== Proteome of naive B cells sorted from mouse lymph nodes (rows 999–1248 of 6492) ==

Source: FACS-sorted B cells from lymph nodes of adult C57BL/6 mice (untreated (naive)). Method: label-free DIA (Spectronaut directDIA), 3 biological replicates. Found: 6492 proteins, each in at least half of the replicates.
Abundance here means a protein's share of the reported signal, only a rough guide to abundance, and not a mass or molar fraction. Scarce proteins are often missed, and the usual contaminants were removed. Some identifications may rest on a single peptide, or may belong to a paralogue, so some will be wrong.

gene	description	abundance (%)
Cops4	COP9 signalosome complex subunit 4	0.012
Ehd3	EH domain-containing protein 3	0.012
Rpl18	Large ribosomal subunit protein eL18	0.012
Cast	Calpastatin	0.012
Ndufa9	NADH dehydrogenase [ubiquinone] 1 alpha subcomplex subunit 9, mitochondrial	0.012
Stag2	Cohesin subunit SA-2	0.012
Cpsf1	Cleavage and polyadenylation specificity factor subunit 1	0.012
Mrps25	Small ribosomal subunit protein mS25	0.012
Dis3	Exosome complex exonuclease RRP44	0.012
Nup155	Nuclear pore complex protein Nup155	0.012
Lars1	Leucine--tRNA ligase, cytoplasmic	0.012
Cbr1	Carbonyl reductase [NADPH] 1	0.012
Ppp1r18	Phostensin	0.012
Glg1	Golgi apparatus protein 1	0.012
Actr1a	Alpha-centractin	0.012
Akap13	A-kinase anchor protein 13	0.012
Rap1gds1	Rap1 GTPase-GDP dissociation stimulator 1	0.012
Stat5b	Signal transducer and activator of transcription 5B	0.012
Brd4	Bromodomain-containing protein 4	0.012
Flii	Protein flightless-1 homolog	0.012
Prpsap2	Phosphoribosyl pyrophosphate synthase-associated protein 2	0.012
Napa	Alpha-soluble NSF attachment protein	0.012
H2bc21	Histone H2B type 2-E	0.012
Mat2a	S-adenosylmethionine synthase isoform type-2	0.012
Qdpr	Dihydropteridine reductase	0.012
Ndufs2	NADH dehydrogenase [ubiquinone] iron-sulfur protein 2, mitochondrial	0.012
Parp3	Protein mono-ADP-ribosyltransferase PARP3	0.012
Glo1	Lactoylglutathione lyase	0.012
Myg1	MYG1 exonuclease	0.012
Mogs	Mannosyl-oligosaccharide glucosidase	0.012
Rpl32	Large ribosomal subunit protein eL32	0.012
Pgap1	GPI inositol-deacylase	0.012
Itpr2	Inositol 1,4,5-trisphosphate-gated calcium channel ITPR2	0.012
Sec11a	Signal peptidase complex catalytic subunit SEC11A	0.012
Ddx47	Probable ATP-dependent RNA helicase DDX47	0.012
Usp24	Ubiquitin carboxyl-terminal hydrolase 24	0.012
Eif5	Eukaryotic translation initiation factor 5	0.011
Gars1	Glycine--tRNA ligase	0.011
Myh4	Myosin-4	0.011
Rnps1	RNA-binding protein with serine-rich domain 1	0.011
Nrdc	Nardilysin	0.011
Ndufa10	NADH dehydrogenase [ubiquinone] 1 alpha subcomplex subunit 10, mitochondrial	0.011
Tmx3	Protein disulfide-isomerase TMX3	0.011
Tsnax	Translin-associated protein X	0.011
Aars1	Alanine--tRNA ligase, cytoplasmic	0.011
Pycard	Apoptosis-associated speck-like protein containing a CARD	0.011
Ik	Protein Red	0.011
Hint1	Adenosine 5'-monophosphoramidase HINT1	0.011
Cdc37	Hsp90 co-chaperone Cdc37	0.011
Prkacb	cAMP-dependent protein kinase catalytic subunit beta	0.011
Pxk	PX domain-containing protein kinase-like protein	0.011
Pax5	Paired box protein Pax-5	0.011
Cherp	Calcium homeostasis endoplasmic reticulum protein	0.011
Eif4b	Eukaryotic translation initiation factor 4B	0.011
Abcf1	ATP-binding cassette sub-family F member 1	0.011
Lman2	Vesicular integral-membrane protein VIP36	0.011
Tpm1	Tropomyosin alpha-1 chain	0.011
Ahctf1	Protein ELYS	0.011
Acadm	Medium-chain specific acyl-CoA dehydrogenase, mitochondrial	0.011
Gripap1	GRIP1-associated protein 1	0.011
Chd3	B1DNA helicase	0.011
Trrap	Transformation/transcription domain-associated protein	0.011
Wasf2	Actin-binding protein WASF2	0.011
Luc7l3	Luc7-like protein 3	0.011
Mri1	Methylthioribose-1-phosphate isomerase	0.011
Arhgap1	Rho GTPase-activating protein 1	0.011
Kmt5c	Histone-lysine N-methyltransferase KMT5C	0.011
Adprh	ADP-ribosylhydrolase ARH1	0.011
Prkcsh	Glucosidase 2 subunit beta	0.011
Smarcd2	SWI/SNF-related matrix-associated actin-dependent regulator of chromatin subfamily D member 2	0.011
Tmc5	Transmembrane channel-like protein 5	0.011
Mvp	Major vault protein	0.011
Creb1	Cyclic AMP-responsive element-binding protein 1	0.011
Ncf2	Neutrophil cytosol factor 2	0.011
Npm3	Nucleoplasmin-3	0.011
Ndufs3	NADH dehydrogenase [ubiquinone] iron-sulfur protein 3, mitochondrial	0.011
Copg2	Coatomer subunit gamma-2	0.011
Rabep2	Rab GTPase-binding effector protein 2	0.011
Sting1	Stimulator of interferon genes protein	0.011
Psmb9	Proteasome subunit beta type-9	0.011
Ctbp1	C-terminal-binding protein 1	0.011
Gga2	ADP-ribosylation factor-binding protein GGA2	0.011
Ftl1	Ferritin light chain 1	0.011
Srsf6	Serine/arginine-rich splicing factor 6	0.011
Znf22	Zinc finger protein 22	0.011
Vac14	Protein VAC14 homolog	0.011
Sacm1l	Phosphatidylinositol-3-phosphatase SAC1	0.011
Cpsf3	Cleavage and polyadenylation specificity factor subunit 3	0.011
Surf4	Surfeit locus protein 4	0.011
Ikbkb	Inhibitor of nuclear factor kappa-B kinase subunit beta	0.011
Itsn2	Intersectin-2	0.011
M6pr	Cation-dependent mannose-6-phosphate receptor	0.011
Arhgef2	Rho guanine nucleotide exchange factor 2	0.011
Ablim1	Actin-binding LIM protein 1	0.011
Ehd4	EH domain-containing protein 4	0.011
Aco1	Cytoplasmic aconitate hydratase	0.011
Hmox2	Heme oxygenase 2	0.011
Akr1a1	Aldo-keto reductase family 1 member A1	0.011
Psmd14	26S proteasome non-ATPase regulatory subunit 14	0.011
Sbds	Ribosome maturation protein SBDS	0.011
Erap1	Endoplasmic reticulum aminopeptidase 1	0.011
Ppp6c	Serine/threonine-protein phosphatase 6 catalytic subunit	0.011
Ctsz	Cathepsin Z	0.011
Itgb2	Integrin beta-2	0.011
Pik3r4	Phosphoinositide 3-kinase regulatory subunit 4	0.011
Stx7	Syntaxin-7	0.011
Apbb1ip	Amyloid beta A4 precursor protein-binding family B member 1-interacting protein	0.011
Fkbp1a	Peptidyl-prolyl cis-trans isomerase FKBP1A	0.011
Eif3m	Eukaryotic translation initiation factor 3 subunit M	0.011
Yars1	Tyrosine--tRNA ligase, cytoplasmic	0.011
Pnn	Pinin	0.01
Psmd7	26S proteasome non-ATPase regulatory subunit 7	0.01
Kmo	Kynurenine 3-monooxygenase	0.01
Morc3	MORC family CW-type zinc finger protein 3	0.01
Srsf10	Serine/arginine-rich splicing factor 10	0.01
Aqr	RNA helicase aquarius	0.01
Acyp1	Acylphosphatase-1	0.01
Prpf4	U4/U6 small nuclear ribonucleoprotein Prp4	0.01
Ola1	Obg-like ATPase 1	0.01
Acss1	Acetyl-coenzyme A synthetase 2-like, mitochondrial	0.01
Huwe1	E3 ubiquitin-protein ligase HUWE1	0.01
Vps4b	Vacuolar protein sorting-associated protein 4B	0.01
Dnajc7	DnaJ homolog subfamily C member 7	0.01
Strn	Striatin	0.01
Ikzf1	DNA-binding protein Ikaros	0.01
Flnb	Filamin-B	0.01
Mob1b	MOB kinase activator 1B	0.01
Slc44a2	Choline transporter-like protein 2	0.01
Itgal	Integrin alpha-L	0.01
Bclaf1	Bcl-2-associated transcription factor 1	0.01
Foxp1	Forkhead box protein P1	0.01
Edc4	Enhancer of mRNA-decapping protein 4	0.01
Eif4g2	Eukaryotic translation initiation factor 4 gamma 2	0.01
Sec61a1	Protein transport protein Sec61 subunit alpha isoform 1	0.01
Idh3b	Q91Isocitrate dehydrogenase	0.01
Bud31	Protein BUD31 homolog	0.01
Lactb	Serine beta-lactamase-like protein LACTB, mitochondrial	0.01
Lsm6	U6 snRNA-associated Sm-like protein LSm6	0.01
Zc3hav1	Zinc finger CCCH-type antiviral protein 1	0.01
Ppa1	Inorganic pyrophosphatase	0.01
Dpf2	Zinc finger protein ubi-d4	0.01
Uap1l1	UDP-N-acetylhexosamine pyrophosphorylase-like protein 1	0.0099
Apobec3	DNA dC->dU-editing enzyme APOBEC-3	0.0099
Kdm2a	Lysine-specific demethylase 2A	0.0099
Mlec	Malectin	0.0099
Naa15	N-alpha-acetyltransferase 15, NatA auxiliary subunit	0.0099
Psmd4	26S proteasome non-ATPase regulatory subunit 4	0.0099
Tmed10	Transmembrane emp24 domain-containing protein 10	0.0099
Mms19	MMS19 nucleotide excision repair protein homolog	0.0099
Xrcc5	X-ray repair cross-complementing protein 5	0.0099
Cdkn2aip	CDKN2A-interacting protein	0.0099
Wbp11	WW domain-binding protein 11	0.0098
Rad23b	UV excision repair protein RAD23 homolog B	0.0098
Rab10	Ras-related protein Rab-10	0.0098
Aldh3a2	Aldehyde dehydrogenase family 3 member A2	0.0098
Nudc	Nuclear migration protein nudC	0.0098
Erp44	Endoplasmic reticulum resident protein 44	0.0098
Rela	Transcription factor p65	0.0097
Purb	Transcriptional regulator protein Pur-beta	0.0097
Exosc10	Exosome complex component 10	0.0097
Strap	Serine-threonine kinase receptor-associated protein	0.0097
Vrk3	Serine/threonine-protein kinase VRK3	0.0097
Rpl36a	Large ribosomal subunit protein eL42	0.0096
H2-DMa	Class II histocompatibility antigen, M alpha chain	0.0096
Edf1	Endothelial differentiation-related factor 1	0.0096
Sash3	SAM and SH3 domain-containing protein 3	0.0096
Acaa1a	3-ketoacyl-CoA thiolase A, peroxisomal	0.0096
Ppp6r1	Serine/threonine-protein phosphatase 6 regulatory subunit 1	0.0096
Irgm1	Immunity-related GTPase family M protein 1	0.0096
Pgp	Glycerol-3-phosphate phosphatase	0.0096
Uqcrfs1	Cytochrome b-c1 complex subunit Rieske, mitochondrial	0.0096
Eif4h	Eukaryotic translation initiation factor 4H	0.0095
Tomm70	Mitochondrial import receptor subunit TOM70	0.0095
Prrc2c	Protein PRRC2C	0.0095
Blmh	Bleomycin hydrolase	0.0095
Smarce1	SWI/SNF-related matrix-associated actin-dependent regulator of chromatin subfamily E member 1	0.0095
Eif3f	Eukaryotic translation initiation factor 3 subunit F	0.0095
Casp1	Caspase-1	0.0095
Ranbp3	Ran-binding protein 3	0.0095
Nup153	Nuclear pore complex protein Nup153	0.0094
Gmip	GEM-interacting protein	0.0094
Prpsap1	Phosphoribosyl pyrophosphate synthase-associated protein 1	0.0094
Crkl	Crk-like protein	0.0094
Sgpl1	Sphingosine-1-phosphate lyase 1	0.0094
Rps29	Small ribosomal subunit protein uS14	0.0094
Xpo7	Exportin-7	0.0094
Ide	Insulin-degrading enzyme	0.0094
Pcnp	PEST proteolytic signal-containing nuclear protein	0.0094
Cd37	Leukocyte antigen CD37	0.0094
Pdcd11	Protein RRP5 homolog	0.0093
Pfkp	ATP-dependent 6-phosphofructokinase, platelet type	0.0093
Rufy1	RUN and FYVE domain-containing protein 1	0.0093
H2-DMb1	Class II histocompatibility antigen, M beta 1 chain	0.0093
Blvra	Biliverdin reductase A	0.0093
Herc4	Probable E3 ubiquitin-protein ligase HERC4	0.0093
Sephs1	Selenide, water dikinase 1	0.0093
Cisd2	CDGSH iron-sulfur domain-containing protein 2	0.0093
Casp8	Caspase-8	0.0093
Rnmt	mRNA cap guanine-N(7) methyltransferase	0.0092
Abracl	Costars family protein ABRACL	0.0092
Afg2a	ATPase family gene 2 protein homolog A	0.0092
Adss2	Adenylosuccinate synthetase isozyme 2	0.0092
Lrba	Lipopolysaccharide-responsive and beige-like anchor protein	0.0092
Nat10	RNA cytidine acetyltransferase	0.0092
Kynu	Kynureninase	0.0092
Aprt	Adenine phosphoribosyltransferase	0.0091
Septin6	Septin-6	0.0091
Cpne3	Copine-3	0.0091
Dnttip2	Deoxynucleotidyltransferase terminal-interacting protein 2	0.0091
Spcs3	Signal peptidase complex subunit 3	0.0091
Gabpa	GA-binding protein alpha chain	0.0091
Eif3g	Eukaryotic translation initiation factor 3 subunit G	0.0091
Sfxn1	Sideroflexin-1	0.0091
Lgals1	Galectin-1	0.0091
Ddx19a	ATP-dependent RNA helicase DDX19A	0.009
Skp1	S-phase kinase-associated protein 1	0.009
Aip	AH receptor-interacting protein	0.009
Ogt	UDP-N-acetylglucosamine--peptide N-acetylglucosaminyltransferase 110 kDa subunit	0.009
Srp68	Signal recognition particle subunit SRP68	0.0089
Samm50	Sorting and assembly machinery component 50 homolog	0.0089
Nup160	Nuclear pore complex protein Nup160	0.0089
Wdr82	WD repeat-containing protein 82	0.0089
Cdk11b	Cyclin-dependent kinase 11B	0.0089
Echs1	Enoyl-CoA hydratase, mitochondrial	0.0089
Rock1	Rho-associated protein kinase 1	0.0088
Ifi35	Interferon-induced 35 kDa protein homolog	0.0088
Rasal3	RAS protein activator like-3	0.0088
Stat6	Signal transducer and transcription activator 6	0.0088
Rasgrp2	RAS guanyl-releasing protein 2	0.0088
Nipbl	Nipped-B-like protein	0.0088
Nhp2	H/ACA ribonucleoprotein complex subunit 2	0.0088
Ube2m	NEDD8-conjugating enzyme Ubc12	0.0088
Arf6	ADP-ribosylation factor 6	0.0088
Rab18	Ras-related protein Rab-18	0.0088
Adk	Adenosine kinase	0.0088
Mcm3	DNA replication licensing factor MCM3	0.0088
Npepl1	Probable aminopeptidase NPEPL1	0.0088
Cutc	Copper homeostasis protein cutC homolog	0.0088
Isyna1	Inositol-3-phosphate synthase 1	0.0088
Mtarc2	Mitochondrial amidoxime reducing component 2	0.0087
Eif3h	Eukaryotic translation initiation factor 3 subunit H	0.0087
Ckap4	Cytoskeleton-associated protein 4	0.0087
Atp5me	ATP synthase F(0) complex subunit e, mitochondrial	0.0087
Eif1	Eukaryotic translation initiation factor 1	0.0087
Prpf3	U4/U6 small nuclear ribonucleoprotein Prp3	0.0087
Sugt1	Protein SGT1 homolog	0.0087
Csnk2a1	Casein kinase II subunit alpha	0.0087
Snx1	Sorting nexin-1	0.0087
Hexb	Beta-hexosaminidase subunit beta	0.0087
Ctnnbl1	Beta-catenin-like protein 1	0.0087